## Abhd14a – Protein ABHD14A, Mus musculus

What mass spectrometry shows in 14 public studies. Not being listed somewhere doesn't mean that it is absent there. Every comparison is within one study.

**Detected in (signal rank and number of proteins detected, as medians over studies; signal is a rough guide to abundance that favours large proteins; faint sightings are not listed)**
  MIN6 cells; rank 840 of 8300 (1 study)
  cerebrospinal fluid; rank 720 of 1900 (3 studies, 670 to 790)
  primary neurons; rank 2800 of 9200 (1 study)
  round spermatids; rank 2700 of 6100 (2 studies, 2000 to 3500)
  testis; rank 2800 of 5900 (3 studies, 2400 to 3900)
  spinal cord stem cell cultures; rank 4200 of 7700 (1 study)
  somites; rank 5000 of 7800 (1 study)
  posterior presomitic mesoderm; rank 5300 of 7800 (1 study)

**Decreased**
  membrane fraction of bone marrow cells from INR leukemic mice co-cultured with bone marrow endothelial cells; Compound 27 Elovl1 inhibitor (7 days) vs vehicle: 2.5× (n=3)

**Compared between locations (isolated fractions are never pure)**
  extracellular vesicles from mouse 4T1 breast cancer cells; MoVes vs small EVs: 5.1× higher (n=3)